# Drosophila melanogaster Twdlbeta (Tweedlebeta)

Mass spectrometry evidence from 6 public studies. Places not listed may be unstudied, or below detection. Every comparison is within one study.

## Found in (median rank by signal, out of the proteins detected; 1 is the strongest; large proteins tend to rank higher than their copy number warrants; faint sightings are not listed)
• trachea; #290 of 700 (1 study)
• flight muscle; #1100 of 2200 (1 study)
• head; #2900 of 5800 (2 studies, 2400 to 3300)

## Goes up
• P. entomophila infection (6 h) vs uninfected — dissected guts of adult male Drosophila melanogaster — 1.5-fold (n=5)

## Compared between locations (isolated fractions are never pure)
• jump muscle vs flight muscle — Drosophila melanogaster — 4.8-fold lower (n=2)